== Bordetella pertussis PhoH-like protein (BP1040) ==

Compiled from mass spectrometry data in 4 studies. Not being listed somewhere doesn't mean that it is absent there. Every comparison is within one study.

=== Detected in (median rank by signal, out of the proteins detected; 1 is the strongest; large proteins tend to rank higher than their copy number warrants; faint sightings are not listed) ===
cultured cells  #740 of 1500 (3 studies, 550 to 890)

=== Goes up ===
iron-depleted vs iron-replete medium, hfq mutant [Bordetella pertussis Tohama I cultured in Steiner-Scholte medium]: 1.8-fold (n=4)

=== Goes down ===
hfq deletion vs wild type, both in iron-replete medium [Bordetella pertussis Tohama I cultured in Steiner-Scholte medium]: 1.7-fold (n=4)